## Protein abundance in Staphylococcus aureus USA300 JE2 cells given DMSO vehicle for 5 hours (1 to 321 of 1931)

Whole-cell lysates of the community-acquired methicillin-resistant Staphylococcus aureus strain USA300 Lac (JE2) were profiled after 5 hours of exposure to DMSO. These cells served as the vehicle control in a study of an alkyl guanidinium antibiotic candidate.

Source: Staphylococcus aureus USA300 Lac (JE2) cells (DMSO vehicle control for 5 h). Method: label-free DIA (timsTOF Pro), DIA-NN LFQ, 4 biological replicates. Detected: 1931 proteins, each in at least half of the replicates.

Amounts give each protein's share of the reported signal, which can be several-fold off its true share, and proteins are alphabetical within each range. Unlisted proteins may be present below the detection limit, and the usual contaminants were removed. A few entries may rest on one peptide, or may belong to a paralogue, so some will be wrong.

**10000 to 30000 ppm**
Gene	Description
mqo	Probable malate:quinone oxidoreductase

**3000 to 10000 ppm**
Gene	Protein
acnA	Aconitate hydratase
acpP	Acyl carrier protein
adh	Alcohol dehydrogenase
ahpC	Alkyl hydroperoxide reductase C
ald2	Alanine dehydrogenase 2
aldA	Putative aldehyde dehydrogenase AldA
asp23	Alkaline shock protein 23
atpA	ATP synthase subunit alpha
atpD	ATP synthase subunit beta
clpP	ATP-dependent Clp protease proteolytic subunit
cysK	Cysteine synthase
ddh	D-lactate dehydrogenase
dnaK	Chaperone protein DnaK
eno	Enolase
fba	Fructose-bisphosphate aldolase
fda	Fructose-bisphosphate aldolase class 1
floA	Flotillin-like protein FloA
folD	Bifunctional protein FolD
ftsZ	Cell division protein FtsZ
fusA	Elongation factor G
gap	Glyceraldehyde-3-phosphate dehydrogenase
glnA	Glutamine synthetase
gltA	Citrate synthase
gnd	6-phosphogluconate dehydrogenase, decarboxylating
groEL	Chaperonin GroEL
hpf	Ribosome hibernation promotion factor
hup	DNA-binding protein HU
ldh1	L-lactate dehydrogenase 1
ldh2	L-lactate dehydrogenase 2
lpdA	Dihydrolipoyl dehydrogenase
ndk	Nucleoside diphosphate kinase
pdhB	Pyruvate dehydrogenase E1 component, beta subunit
pflB	Formate acetyltransferase
pta	Phosphate acetyltransferase
ptsH	Phosphocarrier protein HPr
rocA	1-pyrroline-5-carboxylate dehydrogenase
rocD	Ornithine aminotransferase
rplB	Large ribosomal subunit protein uL2
rplF	Large ribosomal subunit protein uL6
rplJ	Large ribosomal subunit protein uL10
rplP	Large ribosomal subunit protein uL16
rplQ	Large ribosomal subunit protein bL17
rplS	Large ribosomal subunit protein bL19
rplU	Large ribosomal subunit protein bL21
rplV	Large ribosomal subunit protein uL22
rpmA	Large ribosomal subunit protein bL27
rpmD	Large ribosomal subunit protein uL30
rpoA	DNA-directed RNA polymerase subunit alpha
rpsA	30S ribosomal protein S1
rpsB	Small ribosomal subunit protein uS2
rpsC	Small ribosomal subunit protein uS3
rpsE	Small ribosomal subunit protein uS5
rpsF	Small ribosomal subunit protein bS6
rpsG	Small ribosomal subunit protein uS7
rpsH	Small ribosomal subunit protein uS8
rpsI	Small ribosomal subunit protein uS9
rpsJ	Small ribosomal subunit protein uS10
rpsK	Small ribosomal subunit protein uS11
rpsL	Small ribosomal subunit protein uS12
rpsM	Small ribosomal subunit protein uS13
rpsO	Small ribosomal subunit protein uS15
rpsS	Small ribosomal subunit protein uS19
SAUSA300_0816	UPF0337 protein SAUSA300_0816
SAUSA300_0995	Dihydrolipoamide acetyltransferase component of pyruvate dehydrogenase complex
SAUSA300_1656	Putative universal stress protein SAUSA300_1656
SAUSA300_1685	UPF0478 protein SAUSA300_1685
SAUSA300_1698	YtxH domain-containing protein
SAUSA300_2132	UPF0457 protein SAUSA300_2132
SAUSA300_2144	Alkaline shock response membrane anchor protein AmaP
SAUSA300_2275	Oxidoreductase, short chain dehydrogenase/reductase family
SAUSA300_2639	Cold shock protein CspA
sdhA	Succinate dehydrogenase, flavoprotein subunit
sdhB	Succinate dehydrogenase, iron-sulfur protein
sodA	Superoxide dismutase [Mn/Fe] 1
sucC	Succinate--CoA ligase [ADP-forming] subunit beta
sucD	Succinate--CoA ligase
tsf	Elongation factor Ts
tuf	Elongation factor Tu
upp	Uracil phosphoribosyltransferase

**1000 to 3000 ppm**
Symbol	Name
ackA	Acetate kinase
adk	Adenylate kinase
ald1	Alanine dehydrogenase 1
asnS	Asparagine--tRNA ligase
atl	Bifunctional autolysin
atpH	ATP synthase subunit delta
ccpA	Catabolite control protein A
cdr	Coenzyme A disulfide reductase
cidC	Pyruvate oxidase
clpL	ATP-dependent Clp protease ATP-binding subunit ClpL
codY	Global transcriptional regulator CodY
crr	PTS system, glucose-specific IIA component
cspA	Cold shock protein CspA
cvfB	Conserved virulence factor B
dat	D-alanine aminotransferase
deoB	Phosphopentomutase
deoC	Deoxyribose-phosphate aldolase
deoD	Purine nucleoside phosphorylase DeoD-type
dnaN	Beta sliding clamp
efp	Elongation factor P
fabG	3-oxoacyl-[acyl-carrier-protein] reductase
femA	Aminoacyltransferase FemA
fhs	Formate--tetrahydrofolate ligase
frr	Ribosome-recycling factor
ftnA	Bacterial non-heme ferritin
ftsA	Cell division protein FtsA
fumC	Fumarate hydratase class II
gatA	Glutamyl-tRNA(Gln) amidotransferase subunit A
gatB	Aspartyl/glutamyl-tRNA(Asn/Gln) amidotransferase subunit B
gcvH	Glycine cleavage system H protein
gcvPA	Probable glycine dehydrogenase (decarboxylating) subunit 1
gcvPB	Probable glycine dehydrogenase (decarboxylating) subunit 2
gcvT	Aminomethyltransferase
glk	Glucokinase
glmM	Phosphoglucosamine mutase
glmS	Glutamine--fructose-6-phosphate aminotransferase [isomerizing]
glpD	Aerobic glycerol-3-phosphate dehydrogenase
glpK	Glycerol kinase
gltX	Glutamate--tRNA ligase
glyA	Serine hydroxymethyltransferase
glyQS	Glycine--tRNA ligase
greA	Transcription elongation factor GreA
groES	Co-chaperonin GroES
grpE	Protein GrpE
guaA	GMP synthase [glutamine-hydrolyzing]
guaB	Inosine-5'-monophosphate dehydrogenase
gudB	Glutamate dehydrogenase
hchA	Protein/nucleic acid deglycase HchA
hutH	Histidine ammonia-lyase
icd	Isocitrate dehydrogenase
ileS	Isoleucine--tRNA ligase
ilvE	Branched-chain-amino-acid aminotransferase
ipdC	Indole-3-pyruvate decarboxylase
isaA	Probable transglycosylase IsaA
isaB	Immunodominant staphylococcal antigen B
lctP	L-lactate permease
lipA	Lipoyl synthase
lysS	Lysine--tRNA ligase
mecA	Penicillin-binding protein 2
menB	1,4-dihydroxy-2-naphthoyl-CoA synthase
metS	Methionine--tRNA ligase
murA	UDP-N-acetylglucosamine 1-carboxyvinyltransferase
murG	UDP-N-acetylglucosamine--N-acetylmuramyl-(pentapeptide) pyrophosphoryl-undecaprenol N-acetylglucosamine transferase
nagD	Acid sugar phosphatase
nusA	Transcription termination/antitermination protein NusA
nusG	Transcription termination/antitermination protein NusG
odhA	2-oxoglutarate dehydrogenase E1 component
odhB	Dihydrolipoyllysine-residue succinyltransferase component of 2-oxoglutarate dehydrogenase complex
pckA	Phosphoenolpyruvate carboxykinase (ATP)
pdhA	Pyruvate dehydrogenase E1 component subunit alpha
pdp	Pyrimidine-nucleoside phosphorylase
pdxS	Pyridoxal 5'-phosphate synthase subunit PdxS
pfkA	ATP-dependent 6-phosphofructokinase
pgi	Glucose-6-phosphate isomerase
pgk	Phosphoglycerate kinase
pnp	Polyribonucleotide nucleotidyltransferase
ppaC	Probable manganese-dependent inorganic pyrophosphatase
proS	Proline--tRNA ligase
prs	Ribose-phosphate pyrophosphokinase
prsA	Foldase protein PrsA
ptsI	Phosphoenolpyruvate-protein phosphotransferase
putA	Proline dehydrogenase
pyk	Pyruvate kinase
pyrC	Dihydroorotase
pyrH	Uridylate kinase
qoxA	Probable quinol oxidase subunit 2
qoxB	Probable quinol oxidase subunit 1
recA	Protein RecA
rnj2	Ribonuclease J 2
rot	HTH-type transcriptional regulator rot
rplA	Large ribosomal subunit protein uL1
rplC	Large ribosomal subunit protein uL3
rplD	Large ribosomal subunit protein uL4
rplE	Large ribosomal subunit protein uL5
rplI	Large ribosomal subunit protein bL9
rplK	Large ribosomal subunit protein uL11
rplL	Large ribosomal subunit protein bL12
rplM	Large ribosomal subunit protein uL13
rplO	Large ribosomal subunit protein uL15
rplR	Large ribosomal subunit protein uL18
rplT	Large ribosomal subunit protein bL20
rplW	Large ribosomal subunit protein uL23
rplX	Large ribosomal subunit protein uL24
rplY	Large ribosomal subunit protein bL25
rpmC	50S ribosomal protein L29
rpmE2	Large ribosomal subunit protein bL31B
rpoB	DNA-directed RNA polymerase subunit beta
rpoC	DNA-directed RNA polymerase subunit beta'
rpoY	DNA-directed RNA polymerase subunit epsilon
rpsD	Small ribosomal subunit protein uS4
rpsP	Small ribosomal subunit protein bS16
rpsR	Small ribosomal subunit protein bS18
rpsU	Small ribosomal subunit protein bS21
rsbW	Serine-protein kinase RsbW
sarA	Transcriptional regulator SarA
sarR	HTH-type transcriptional regulator SarR
SAUSA300_0070	Putative lysophospholipase
SAUSA300_0331	Uncharacterized protein
SAUSA300_0355	Probable acetyl-CoA acyltransferase
SAUSA300_0372	Putative lipoprotein
SAUSA300_0385	General stress protein 17M-like domain-containing protein
SAUSA300_0486	Polyribonucleotide nucleotidyltransferase
SAUSA300_0535	Putative pyridoxal phosphate-dependent acyltransferase
SAUSA300_0538	Uncharacterized epimerase/dehydratase SAUSA300_0538
SAUSA300_0555	3-hexulose-6-phosphate synthase
SAUSA300_0636	Dihydroxyacetone kinase, DhaK subunit
SAUSA300_0655	Probable transcriptional regulatory protein SAUSA300_0655
SAUSA300_0777	Cold shock protein CspA
SAUSA300_0786	Organic hydroperoxide resistance protein-like
SAUSA300_0790	Putative arsenate reductase
SAUSA300_0822	Iron-sulfur cluster assembly SufBD family protein SAUSA300_0822
SAUSA300_0844	Type II NADH:quinone oxidoreductase
SAUSA300_0857	Putative peptidyl-prolyl cis-trans isomerase
SAUSA300_0871	Uncharacterized protein SAUSA300_0871
SAUSA300_0912	Enoyl-[acyl-carrier-protein] reductase
SAUSA300_0916	Putative phosphoesterase SAUSA300_0916
SAUSA300_0982	DUF697 domain-containing protein
SAUSA300_1304	Uncharacterized protein
SAUSA300_1506	Thiamine-binding protein domain-containing protein
SAUSA300_1652	UspA domain-containing protein
SAUSA300_1653	UPF0173 metal-dependent hydrolase SAUSA300_1653
SAUSA300_1690	Putative thioredoxin
SAUSA300_1697	Putative dipeptidase SAUSA300_1697
SAUSA300_1788	YtxH domain-containing protein
SAUSA300_1797	Uncharacterized protein
SAUSA300_1804	Glucosamine-6-phosphate isomerase
SAUSA300_1856	DJ-1/PfpI domain-containing protein
SAUSA300_1902	Uncharacterized protein SAUSA300_1902
SAUSA300_1916	Aminotransferase
SAUSA300_2076	Putative aldehyde dehydrogenase
SAUSA300_2246	YokE-like PH domain-containing protein
SAUSA300_2254	Putative 2-hydroxyacid dehydrogenase SAUSA300_2254
SAUSA300_2258	Putative formate dehydrogenase SAUSA300_2258
SAUSA300_2315	Uncharacterized lipoprotein SAUSA300_2315
SAUSA300_2328	DUF4889 domain-containing protein
SAUSA300_2484	Hydroxymethylglutaryl-CoA synthase
SAUSA300_2518	Uncharacterized hydrolase SAUSA300_2518
SAUSA300_2620	UPF0312 protein SAUSA300_2620
serS	Serine--tRNA ligase
spoVG	Putative septation protein SpoVG
sufC	FeS assembly ATPase SufC
sufD	FeS assembly protein SufD
tarI1	Ribitol-5-phosphate cytidylyltransferase 1
tdcB	L-threonine dehydratase catabolic TdcB
thrS	Threonine--tRNA ligase
tig	Trigger factor
tkt	Transketolase
tpiA	Triosephosphate isomerase
traP	Signal transduction protein TRAP
trmFO	Methylenetetrahydrofolate--tRNA-(uracil-5-)-methyltransferase TrmFO
trxA	Thioredoxin
trxB	Thioredoxin reductase
typA	50S ribosomal subunit assembly factor BipA
yajC	Preprotein translocase, YajC subunit
zwf	Glucose-6-phosphate 1-dehydrogenase

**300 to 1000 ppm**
Gene name	Protein
acsA	Putative long chain fatty acid-CoA ligase VraA
ahpF	Alkyl hydroperoxide reductase subunit F
clpC	ATP-dependent Clp protease ATP-binding subunit ClpC
clpX	ATP-dependent Clp protease ATP-binding subunit ClpX
ddl	D-alanine--D-alanine ligase
der	GTPase Der
dltA	D-alanine--D-alanyl carrier protein ligase
ezrA	Septation ring formation regulator EzrA
fabF	3-oxoacyl-[acyl-carrier-protein] synthase 2
ftsH	ATP-dependent zinc metalloprotease FtsH
gyrA	DNA gyrase subunit A
gyrB	DNA gyrase subunit B
hemB	Delta-aminolevulinic acid dehydratase
hemL1	Glutamate-1-semialdehyde 2,1-aminomutase 1
hpt	Hypoxanthine phosphoribosyltransferase
hutG	Formimidoylglutamase
infA	Translation initiation factor IF-1
infB	Translation initiation factor IF-2
infC	Translation initiation factor IF-3
katA	Catalase
lepA	Elongation factor 4
luxS	S-ribosylhomocysteine lyase
nupC	Pyrimidine nucleoside transport protein
pbp2	Penicillin binding protein 2
pdxT	Pyridoxal 5'-phosphate synthase subunit PdxT
pepF	Oligoendopeptidase F
pepS	Aminopeptidase PepS
pyrG	CTP synthase
pyrR	Bifunctional protein PyrR
rho	Transcription termination factor Rho
rocF	Arginase
rpmI	Large ribosomal subunit protein bL35
rpsQ	Small ribosomal subunit protein uS17
rpsT	Small ribosomal subunit protein bS20
SAUSA300_0114	Staphylococcal accessory regulator
SAUSA300_0251	Putative teichoic acid biosynthesis protein
SAUSA300_0460	Protein from nitrogen regulatory protein P-II (GLNB) family
SAUSA300_0664	Uncharacterized protein
SAUSA300_0688	Oxidoreductase, aldo/keto reductase family
SAUSA300_0789	Putative thioredoxin
SAUSA300_1006	UPF0637 protein SAUSA300_1006
SAUSA300_1070	Acetyltransferase, GNAT family
SAUSA300_1118	Alkaline shock protein 23
SAUSA300_1285	ABC transporter, ATP-binding protein
SAUSA300_1312	Acetyltransferase, GNAT family
SAUSA300_1318	DegV family protein
SAUSA300_1321	Bacilliredoxin SAUSA300_1321
SAUSA300_1572	UPF0473 protein SAUSA300_1572
SAUSA300_1583	Rrf2 family transcriptional regulator
SAUSA300_1648	Putative NADP-dependent malic enzyme
SAUSA300_1673	1-acyl-sn-glycerol-3-phosphate acyltransferases
SAUSA300_1674	Serine protease HtrA-like
SAUSA300_1688	Phenylalanyl-tRNA synthetase (Beta subunit)
SAUSA300_1729	NERD domain-containing protein
SAUSA300_1863	YtxH domain-containing protein
SAUSA300_1904	Uncharacterized protein
SAUSA300_2130	Probable uridylyltransferase SAUSA300_2130
SAUSA300_2251	6-phosphogluconate dehydrogenase, decarboxylating
SAUSA300_2359	Amino acid ABC transporter, amino acid-binding protein
SAUSA300_2449	Putative transporter
SAUSA300_2517	Amidohydrolase family protein
SAUSA300_2580	Isochorismatase family protein
sodM	Superoxide dismutase [Mn/Fe] 2
thiD	Phosphomethylpyrimidine kinase
valS	Valine--tRNA ligase
ychF	Ribosome-binding ATPase YchF

Ribosomal proteins, translation elongation factors and glycolytic and fermentative enzymes such as enolase, glyceraldehyde-3-phosphate dehydrogenase and both L-lactate dehydrogenases rank near the top. Alkaline shock protein 23, a very abundant staphylococcal stress protein, is also among the leading rows.